Mesocricetus auratus Scarb2 (Lysosome membrane protein 2 precursor) [I1WYE0]

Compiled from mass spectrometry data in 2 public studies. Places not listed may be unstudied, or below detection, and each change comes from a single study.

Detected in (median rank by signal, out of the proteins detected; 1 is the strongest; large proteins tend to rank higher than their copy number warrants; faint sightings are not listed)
BHK-21 cells [rank 440 of 7000 (1 study)]
inferior colliculus [rank 1200 of 5000 (1 study)]

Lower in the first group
hamster BHK-21 fibroblast cells | 4 °C cold exposure vs 37 °C | 1.7x (n=4)